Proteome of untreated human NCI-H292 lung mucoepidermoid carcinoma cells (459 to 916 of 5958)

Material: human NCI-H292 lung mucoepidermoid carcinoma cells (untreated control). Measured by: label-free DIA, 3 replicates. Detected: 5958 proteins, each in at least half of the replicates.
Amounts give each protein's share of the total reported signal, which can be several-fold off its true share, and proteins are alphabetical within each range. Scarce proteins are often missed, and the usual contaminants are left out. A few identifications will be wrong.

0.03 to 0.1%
gene,protein
AHSA1,Activator of 90 kDa heat shock protein ATPase homolog 1
AIMP2,Aminoacyl tRNA synthase complex-interacting multifunctional protein 2
AIP,AH receptor-interacting protein
AK2,"Adenylate kinase 2, mitochondrial"
AKR1A1,Aldo-keto reductase family 1 member A1
ANXA7,Annexin A7
ANXA8L1,Annexin A8-like protein 1
ARPC1B,Actin-related protein 2/3 complex subunit 1B
ATP5F1C,"ATP synthase F(1) complex subunit gamma, mitochondrial"
BLVRB,Flavin reductase (NADPH)
BZW1,eIF5-mimic protein 2
CAND1,Cullin-associated NEDD8-dissociated protein 1
CAPNS1,Calpain small subunit 1
CAPZA1,F-actin-capping protein subunit alpha-1
CAT,Catalase
CD151,CD151 antigen
CDH1,Cadherin-1
CLTCL1/CLTC,Clathrin heavy chain 2
CNN2,Calponin-2
COX7A2,"Cytochrome c oxidase subunit 7A2, mitochondrial"
CPT1A,"Carnitine O-palmitoyltransferase 1, liver isoform"
CTNNA2/CTNNA1,Catenin alpha-2
CTTN,Src substrate cortactin
DDOST,Dolichyl-diphosphooligosaccharide--protein glycosyltransferase 48 kDa subunit
DDX6,Probable ATP-dependent RNA helicase DDX6
DEK,Protein DEK
DSP,Desmoplakin
DUT,"Deoxyuridine 5'-triphosphate nucleotidohydrolase, mitochondrial"
DYNC1H1,Cytoplasmic dynein 1 heavy chain 1
DYNLL1,"Dynein light chain 1, cytoplasmic"
ECH1,"Delta(3,5)-Delta(2,4)-dienoyl-CoA isomerase, mitochondrial"
EIF2S2,Eukaryotic translation initiation factor 2 subunit 2
EIF4B,Eukaryotic translation initiation factor 4B
EIF4E,Eukaryotic translation initiation factor 4E
EIF4G1,Eukaryotic translation initiation factor 4 gamma 1
EIF5,Eukaryotic translation initiation factor 5
EPPK1,Epiplakin
ETFA,"Electron transfer flavoprotein subunit alpha, mitochondrial"
F11R,Junctional adhesion molecule A
FKBP3,Peptidyl-prolyl cis-trans isomerase FKBP3
FKBP4,Peptidyl-prolyl cis-trans isomerase FKBP4
GMPS,GMP synthase [glutamine-hydrolyzing]
H1-4/H1-3/H1-2,Histone H1.4
H2AC4/H2AC25/H2AC6,Histone H2A type 1-B/E
HMGB3,High mobility group protein B3
HNRNPAB,Heterogeneous nuclear ribonucleoprotein A/B
HNRNPH3,Heterogeneous nuclear ribonucleoprotein H3
HSD17B12,Very-long-chain 3-oxoacyl-CoA reductase
HSP90AB3P,Putative heat shock protein HSP 90-beta-3
HSPB1,Heat shock protein beta-1
HSPH1,Heat shock protein 105 kDa
HYOU1,Hypoxia up-regulated protein 1
IDE,Insulin-degrading enzyme
IDH1,Isocitrate dehydrogenase [NADP] cytoplasmic
ILF2,Interleukin enhancer-binding factor 2
IMMT,MICOS complex subunit MIC60
IPO5,Importin-5
ISYNA1,Inositol-3-phosphate synthase 1
ITGA6,Integrin alpha-6
ITGB4,Integrin beta-4
LIMA1,LIM domain and actin-binding protein 1
LMAN1,Protein ERGIC-53
LMNB1,Lamin-B1
MCM5,DNA replication licensing factor MCM5
MSN,Moesin
MVP,Major vault protein
MYL6,Myosin light polypeptide 6
NAP1L4,Nucleosome assembly protein 1-like 4
NARS1,"Asparagine--tRNA ligase, cytoplasmic"
NPEPPS,Puromycin-sensitive aminopeptidase
NSUN2,RNA cytosine C(5)-methyltransferase NSUN2
OLA1,Obg-like ATPase 1
OSTF1,Osteoclast-stimulating factor 1
PDHB,"Pyruvate dehydrogenase E1 component subunit beta, mitochondrial"
PDLIM1,PDZ and LIM domain protein 1
PHGDH,D-3-phosphoglycerate dehydrogenase
PKP3,Plakophilin-3
PLIN3,Perilipin-3
PPP2CB/PPP2CA,Serine/threonine-protein phosphatase 2A catalytic subunit beta isoform
PSMA3,Proteasome subunit alpha type-3
PSMC5,26S proteasome regulatory subunit 8
PSMC6,26S proteasome regulatory subunit 10B
PSME2,Proteasome activator complex subunit 2
RANBP1,Ran-specific GTPase-activating protein
RCN1,Reticulocalbin-1
RPL10A,Large ribosomal subunit protein uL1
RPL14,Large ribosomal subunit protein eL14
RPL18A,Large ribosomal subunit protein eL20
RPL38,Large ribosomal subunit protein eL38
RPS12,Small ribosomal subunit protein eS12
RUVBL2,RuvB-like 2
SEC23A,Protein transport protein Sec23A
SF3A3,Splicing factor 3A subunit 3
SF3B2,Splicing factor 3B subunit 2
SLIRP,"SRA stem-loop-interacting RNA-binding protein, mitochondrial"
SNCG,Gamma-synuclein
SNRNP70,U1 small nuclear ribonucleoprotein 70 kDa
SNRPD1,Small nuclear ribonucleoprotein Sm D1
SNRPF,Small nuclear ribonucleoprotein F
SPTAN1,"Spectrin alpha chain, non-erythrocytic 1"
SRP14,Signal recognition particle 14 kDa protein
SRRM2,Serine/arginine repetitive matrix protein 2
SSBP1,"Single-stranded DNA-binding protein, mitochondrial"
SSR1,Translocon-associated protein subunit alpha
SSR4,Translocon-associated protein subunit delta
TMED10,Transmembrane emp24 domain-containing protein 10
TPD52L2,Tumor protein D54
TXNDC17,Thioredoxin domain-containing protein 17
U2AF1,Splicing factor U2AF 35 kDa subunit
VPS26A,Vacuolar protein sorting-associated protein 26A
YBX3,Y-box-binding protein 3

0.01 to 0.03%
gene,description
AARS1,"Alanine--tRNA ligase, cytoplasmic"
ACADVL,"Very long-chain specific acyl-CoA dehydrogenase, mitochondrial"
ACAT2,"Acetyl-CoA acetyltransferase, cytosolic"
ACLY,ATP-citrate synthase
ACOT7,Cytosolic acyl coenzyme A thioester hydrolase
ACP1,Low molecular weight phosphotyrosine protein phosphatase
ACSL3,Fatty acid CoA ligase Acsl3
ACTN3,Alpha-actinin-3
AGMAT,"Guanidino acid hydrolase, mitochondrial"
AK1,Adenylate kinase isoenzyme 1
AKR1B1,Aldo-keto reductase family 1 member B1
ALCAM,CD166 antigen
ALDH9A1,4-trimethylaminobutyraldehyde dehydrogenase
ANXA11,Annexin A11
ANXA4,Annexin A4
AP2B1,AP-2 complex subunit beta
AP2M1,AP-2 complex subunit mu
APEH,Acylamino-acid-releasing enzyme
APEX1,DNA repair nuclease/redox regulator APEX1
ARCN1,Coatomer subunit delta
ARF4,ADP-ribosylation factor 4
ARF5,ADP-ribosylation factor 5
ARF6,ADP-ribosylation factor 6
ARHGAP1,Rho GTPase-activating protein 1
ARL6IP5,PRA1 family protein 3
ARL8A/ARL8B,ADP-ribosylation factor-like protein 8A
ARPC2,Actin-related protein 2/3 complex subunit 2
ARPC5,Actin-related protein 2/3 complex subunit 5
ATP1B3,Sodium/potassium-transporting ATPase subunit beta-3
ATP5ME,"ATP synthase F(0) complex subunit e, mitochondrial"
ATXN10,Ataxin-10
ATXN2L,Ataxin-2-like protein
BCAP31,B-cell receptor-associated protein 31
BCLAF1,Bcl-2-associated transcription factor 1
BLMH,Bleomycin hydrolase
BLTP3A,Bridge-like lipid transfer protein family member 3A
BTF3,Transcription factor BTF3
CAD,Multifunctional protein CAD
CALD1,Caldesmon
CALU,Calumenin
CAPG,Macrophage-capping protein
CAPN2,Calpain-2 catalytic subunit
CAPZB,F-actin-capping protein subunit beta
CAVIN1,Caveolae-associated protein 1
CCT6A,T-complex protein 1 subunit zeta
CD44,CD44 antigen
CD81,CD81 antigen
CD9,CD9 antigen
CDC42,Cell division control protein 42 homolog
CDK1,Cyclin-dependent kinase 1
CDK6,Cyclin-dependent kinase 6
CHCHD2,Coiled-coil-helix-coiled-coil-helix domain-containing protein 2
CHMP5,Charged multivesicular body protein 5
CKAP5,Cytoskeleton-associated protein 5
CLNS1A,Methylosome subunit pICln
CMPK1,UMP-CMP kinase
COASY,Bifunctional coenzyme A synthase
COL4A5,Collagen alpha-5(IV) chain
COPB2,Coatomer subunit beta'
COPG1,Coatomer subunit gamma-1
CORO1B,Coronin-1B
CORO1C,Coronin-1C
COX6C,Cytochrome c oxidase subunit 6C
CPNE1,Copine-1
CPNE3,Copine-3
CPSF6,Cleavage and polyadenylation specificity factor subunit 6
CTNNB1,Catenin beta-1
CTSB,Cathepsin B
CTSZ,Cathepsin Z
CYC1,"Cytochrome c1, heme protein, mitochondrial"
DARS1,"Aspartate--tRNA ligase, cytoplasmic"
DAZAP1,DAZ-associated protein 1
DBNL,Drebrin-like protein
DDB1,DNA damage-binding protein 1
DDX1,ATP-dependent RNA helicase DDX1
DDX17,Probable ATP-dependent RNA helicase DDX17
DECR1,"2,4-dienoyl-CoA reductase [(3E)-enoyl-CoA-producing], mitochondrial"
DIAPH1,Protein diaphanous homolog 1
DLAT,"Dihydrolipoyllysine-residue acetyltransferase component of pyruvate dehydrogenase complex, mitochondrial"
DLST,"Dihydrolipoyllysine-residue succinyltransferase component of 2-oxoglutarate dehydrogenase complex, mitochondrial"
DNAJA1,DnaJ homolog subfamily A member 1
DNAJA2,DnaJ homolog subfamily A member 2
DNAJB1,DnaJ homolog subfamily B member 1
DPP3,Dipeptidyl peptidase 3
DSG2,Desmoglein-2
EFTUD2,116 kDa U5 small nuclear ribonucleoprotein component
EGFR,Epidermal growth factor receptor
EHD1,EH domain-containing protein 1
EHD4,EH domain-containing protein 4
EIF1AX,"Eukaryotic translation initiation factor 1A, X-chromosomal"
EIF3B,Eukaryotic translation initiation factor 3 subunit B
EIF3C,Eukaryotic translation initiation factor 3 subunit C
EIF3D,Eukaryotic translation initiation factor 3 subunit D
EIF3E,Eukaryotic translation initiation factor 3 subunit E
EIF3F,Eukaryotic translation initiation factor 3 subunit F
EIF3G,Eukaryotic translation initiation factor 3 subunit G
EIF3I,Eukaryotic translation initiation factor 3 subunit I
EIF3K,Eukaryotic translation initiation factor 3 subunit K
EIF4G2,Eukaryotic translation initiation factor 4 gamma 2
ERP29,Endoplasmic reticulum resident protein 29
ESD,S-formylglutathione hydrolase
ETF1,Eukaryotic peptide chain release factor subunit 1
ETFB,Electron transfer flavoprotein subunit beta
ETHE1,"Persulfide dioxygenase ETHE1, mitochondrial"
FABP5,Fatty acid-binding protein 5
FBL,rRNA 2'-O-methyltransferase fibrillarin
FHL2,Four and a half LIM domains protein 2
FLOT1,Flotillin-1
FUBP1,Far upstream element-binding protein 1
GAPDHS,"Glyceraldehyde-3-phosphate dehydrogenase, testis-specific"
GARS1,Glycine--tRNA ligase
GATD3,"Glutamine amidotransferase-like class 1 domain-containing protein 3, mitochondrial"
GET3,ATPase GET3
GFUS,GDP-L-fucose synthase
GLUD1/GLUD2,"Glutamate dehydrogenase 1, mitochondrial"
GNAI2,Guanine nucleotide-binding protein G(i) subunit alpha-2
GNAI3,Guanine nucleotide-binding protein G(i) subunit alpha-3
GNAS,Guanine nucleotide-binding protein G(s) subunit alpha isoforms XLas
GNB1,Guanine nucleotide-binding protein G(I)/G(S)/G(T) subunit beta-1
GNG12,Guanine nucleotide-binding protein G(I)/G(S)/G(O) subunit gamma-12
GOT1,"Aspartate aminotransferase, cytoplasmic"
GPS1,COP9 signalosome complex subunit 1
GSPT2,Eukaryotic peptide chain release factor GTP-binding subunit ERF3B
GSTK1,Glutathione S-transferase kappa 1
HAAO,"3-hydroxyanthranilate 3,4-dioxygenase"
HAT1,Histone acetyltransferase type B catalytic subunit
HCFC1,Host cell factor 1
HDGF,Hepatoma-derived growth factor
HDLBP,Vigilin
HK1,Hexokinase-1
HMGA1,High mobility group protein HMG-I/HMG-Y
HNRNPR,Heterogeneous nuclear ribonucleoprotein R
HPRT1,Hypoxanthine-guanine phosphoribosyltransferase
HRAS,GTPase HRas
HSD17B10,3-hydroxyacyl-CoA dehydrogenase type-2
IDH3A,"Isocitrate dehydrogenase [NAD] subunit alpha, mitochondrial"
IPO7,Importin-7
IQGAP2,Ras GTPase-activating-like protein IQGAP2
IRF6,Interferon regulatory factor 6
ITGA2,Integrin alpha-2
KARS1,Lysine--tRNA ligase
KPNA2,Importin subunit alpha-1
LACTB2,Endoribonuclease LACTB2
LAP3,Cytosol aminopeptidase
LETM1,Mitochondrial proton/calcium exchanger protein
LGALS3BP,Galectin-3-binding protein
LMAN2,Vesicular integral-membrane protein VIP36
LMNB2,Lamin-B2
LTA4H,Leukotriene A-4 hydrolase
LUC7L2,Putative RNA-binding protein Luc7-like 2
MACF1,"Microtubule-actin cross-linking factor 1, isoforms 1/2/3/4/5"
MACROH2A1,Core histone macro-H2A.1
MAP4,Microtubule-associated protein 4
MAT2B,Methionine adenosyltransferase 2 subunit beta
MBNL2/MBNL1,Muscleblind-like protein 2
MCM2,DNA replication licensing factor MCM2
MCM3,DNA replication licensing factor MCM3
MCM7,DNA replication licensing factor MCM7
METAP1,Methionine aminopeptidase 1
MGST1,Microsomal glutathione S-transferase 1
MGST3,"Glutathione S-transferase 3, mitochondrial"
MIPEP,Mitochondrial intermediate peptidase
MTCH2,Mitochondrial carrier homolog 2
MTDH,Protein LYRIC
MYDGF,Myeloid-derived growth factor
MYO1C,Unconventional myosin-Ic
NAGK,N-acetyl-D-glucosamine kinase
NASP,Nuclear autoantigenic sperm protein
NDUFB10,NADH dehydrogenase [ubiquinone] 1 beta subcomplex subunit 10
NDUFS3,"NADH dehydrogenase [ubiquinone] iron-sulfur protein 3, mitochondrial"
NEB,Nebulin
NIBAN2,Protein Niban 2
NME1,Nucleoside diphosphate kinase A
NNMT,Nicotinamide N-methyltransferase
NNT,"NAD(P) transhydrogenase, mitochondrial"
NOLC1,Nucleolar and coiled-body phosphoprotein 1
NPC2,NPC intracellular cholesterol transporter 2
NQO1,NAD(P)H dehydrogenase [quinone] 1
NRAS/KRAS,GTPase NRas
NT5E,5'-nucleotidase
NUDC,Nuclear migration protein nudC
NUDT5,ADP-sugar pyrophosphatase
NUMA1,Nuclear mitotic apparatus protein 1
OGDH,2-oxoglutarate dehydrogenase complex component E1
OSBP,Oxysterol-binding protein 1
OTUB1,Ubiquitin thioesterase OTUB1
OTUD7B,OTU domain-containing protein 7B
PABPC3,Polyadenylate-binding protein 3
PAIP1,Polyadenylate-binding protein-interacting protein 1
PCMT1,Protein-L-isoaspartate(D-aspartate) O-methyltransferase
PDAP1,28 kDa heat- and acid-stable phosphoprotein
PDCD10,Programmed cell death protein 10
PDCD6,Programmed cell death protein 6
PDCD6IP,Programmed cell death 6-interacting protein
PDHA1,"Pyruvate dehydrogenase E1 component subunit alpha, somatic form, mitochondrial"
PDLIM5,PDZ and LIM domain protein 5
PFAS,Phosphoribosylformylglycinamidine synthase
PGD,"6-phosphogluconate dehydrogenase, decarboxylating"
PGM2,Phosphopentomutase
PHB1,Prohibitin 1
PHF5A,PHD finger-like domain-containing protein 5A
PNP,Purine nucleoside phosphorylase
POLD1,DNA polymerase delta catalytic subunit
PPA2,"Inorganic pyrophosphatase 2, mitochondrial"
PPIF,"Peptidyl-prolyl cis-trans isomerase F, mitochondrial"
PPM1G,Protein phosphatase 1G
PPME1,Protein phosphatase methylesterase 1
PPP1CA,Serine/threonine-protein phosphatase PP1-alpha catalytic subunit
PPP1CB,Serine/threonine-protein phosphatase PP1-beta catalytic subunit
PPP2CA,Serine/threonine-protein phosphatase 2A catalytic subunit alpha isoform
PREP,Prolyl endopeptidase
PRKDC,DNA-dependent protein kinase catalytic subunit
PRMT1,Protein arginine N-methyltransferase 1
PRMT5,Protein arginine N-methyltransferase 5
PSAT1,Phosphoserine aminotransferase
PSMB4,Proteasome subunit beta type-4
PSMB5,Proteasome subunit beta type-5
PSMC2,26S proteasome regulatory subunit 7
PSMC4,26S proteasome regulatory subunit 6B
PSMD1,26S proteasome non-ATPase regulatory subunit 1
PSMD11,26S proteasome non-ATPase regulatory subunit 11
PSMD12,26S proteasome non-ATPase regulatory subunit 12
PSMD13,26S proteasome non-ATPase regulatory subunit 13
PSMD14,26S proteasome non-ATPase regulatory subunit 14
PSMD2,26S proteasome non-ATPase regulatory subunit 2
PSMD4,26S proteasome non-ATPase regulatory subunit 4
PSMD6,26S proteasome non-ATPase regulatory subunit 6
PSMD7,26S proteasome non-ATPase regulatory subunit 7
PSME1,Proteasome activator complex subunit 1
PSME3,Proteasome activator complex subunit 3
PSPC1,Paraspeckle component 1
PYGL,"Glycogen phosphorylase, liver form"
QARS1,Glutamine--tRNA ligase
RAB11FIP1,Rab11 family-interacting protein 1
RAB1A,Ras-related protein Rab-1A
RAB21,Ras-related protein Rab-21
RALA/RALB,Ras-related protein Ral-A
RALY,RNA-binding protein Raly
RANGAP1,Ran GTPase-activating protein 1
RAP1B/RAP1A,Ras-related protein Rap-1b
RBBP4,Histone-binding protein RBBP4
RBM14,RNA-binding protein 14
RBM4,RNA-binding protein 4
RCC2,Protein RCC2
RDX,Radixin
REEP5,Receptor expression-enhancing protein 5
REXO2,"Oligoribonuclease, mitochondrial"
RHEB,GTP-binding protein Rheb
RNPS1,RNA-binding protein with serine-rich domain 1
RPL22L1,Ribosomal protein eL22-like
RPL24,Large ribosomal subunit protein eL24
RPL28,Large ribosomal subunit protein eL28
RPL34,Large ribosomal subunit protein eL34
RPL37A,Large ribosomal subunit protein eL43
RPL7L1,Ribosomal protein uL30-like
RPLP2,Large ribosomal subunit protein P2
RPN2,Dolichyl-diphosphooligosaccharide--protein glycosyltransferase subunit 2
RRM1,Ribonucleoside-diphosphate reductase large subunit
S100A11,Protein S100-A11
SAE1,SUMO-activating enzyme subunit 1
SAFB,Scaffold attachment factor B1
SBDS,Ribosome maturation protein SBDS
SCARB2,Lysosome membrane protein 2
SEC13,Protein SEC13 homolog
SEC23B,Protein transport protein Sec23B
SEC61B,Protein transport protein Sec61 subunit beta
SEC63,Translocation protein SEC63 homolog
SEPTIN11,Septin-11
SERPINB1,Leukocyte elastase inhibitor
SF1,Splicing factor 1
SF3A1,Splicing factor 3A subunit 1
SF3B1,Splicing factor 3B subunit 1
SFXN1,Sideroflexin-1
SLC16A3,Monocarboxylate transporter 4
SLC1A5,Neutral amino acid transporter B(0)
SLC2A1,"Solute carrier family 2, facilitated glucose transporter member 1"
SLC38A10,Solute carrier family 38 member 10
SMAP2,Stromal membrane-associated protein 2
SMC2,Structural maintenance of chromosomes protein 2
SNRPA1,U2 small nuclear ribonucleoprotein A'
SNTB2,Beta-2-syntrophin
SNU13,NHP2-like protein 1
SOD1,Superoxide dismutase [Cu-Zn]
SPR,Sepiapterin reductase
SPTBN1,"Spectrin beta chain, non-erythrocytic 1"
SQOR,"Sulfide:quinone oxidoreductase, mitochondrial"
SRP68,Signal recognition particle subunit SRP68
SRP72,Signal recognition particle subunit SRP72
SRSF9,Serine/arginine-rich splicing factor 9
ST13,Hsc70-interacting protein
STAT1,Signal transducer and activator of transcription 1-alpha/beta
STEAP4,Metalloreductase STEAP4
STOML2,"Stomatin-like protein 2, mitochondrial"
STRAP,Serine-threonine kinase receptor-associated protein
STT3A,Dolichyl-diphosphooligosaccharide--protein glycosyltransferase subunit STT3A
STX4,Syntaxin-4
SUCLG1,"Succinate--CoA ligase [ADP/GDP-forming] subunit alpha, mitochondrial"
SUGT1,Protein SGT1 homolog
SUMO1,Small ubiquitin-related modifier 1
SURF4,Surfeit locus protein 4
SYNE2,Nesprin-2
SYPL1,Synaptophysin-like protein 1
TAF15,TATA-binding protein-associated factor 2N
TAGLN,Transgelin
TARDBP,TAR DNA-binding protein 43
TES,Testin
TFG,Protein TFG
TIGAR,"Fructose-2,6-bisphosphatase TIGAR"
TLK2,Serine/threonine-protein kinase tousled-like 2
TM9SF3,Transmembrane 9 superfamily member 3
TM9SF4,Transmembrane 9 superfamily member 4
TMED9,Transmembrane emp24 domain-containing protein 9
TMEM109,Voltage-gated monoatomic cation channel TMEM109
TMX1,Thioredoxin-related transmembrane protein 1
TNKS1BP1,182 kDa tankyrase-1-binding protein
TNPO1,Transportin-1
TOMM40,Mitochondrial import receptor subunit TOM40 homolog
TOR1AIP1,Torsin-1A-interacting protein 1
TP53BP1,TP53-binding protein 1
TPM1,Tropomyosin alpha-1 chain
TPR,Nucleoprotein TPR
TRIM16,Tripartite motif-containing protein 16
TRIM25,E3 ubiquitin/ISG15 ligase TRIM25
TRIP13,Pachytene checkpoint protein 2 homolog
TRIP6,Thyroid receptor-interacting protein 6
TUBB6,Tubulin beta-6 chain
TUBB8,Tubulin beta-8 chain
TXNDC5,Thioredoxin domain-containing protein 5
TXNL1,Thioredoxin-like protein 1
TXNRD1,"Thioredoxin reductase 1, cytoplasmic"
UBA2,SUMO-activating enzyme subunit 2
UBA6,Ubiquitin-like modifier-activating enzyme 6
UBE2K,Ubiquitin-conjugating enzyme E2 K
UBE2M,NEDD8-conjugating enzyme Ubc12
UGP2,UTP--glucose-1-phosphate uridylyltransferase
UQCRC1,"Cytochrome b-c1 complex subunit 1, mitochondrial"
UQCRC2,"Cytochrome b-c1 complex subunit 2, mitochondrial"
USP5,Ubiquitin carboxyl-terminal hydrolase 5
VAMP8,Vesicle-associated membrane protein 8
VAPA,Vesicle-associated membrane protein-associated protein A
VARS1,Valine--tRNA ligase
VAT1,Synaptic vesicle membrane protein VAT-1 homolog
WARS1,"Tryptophan--tRNA ligase, cytoplasmic"
XPO1,Exportin-1
YARS1,"Tyrosine--tRNA ligase, cytoplasmic"
YWHAH,14-3-3 protein eta
ZNF207,BUB3-interacting and GLEBS motif-containing protein ZNF207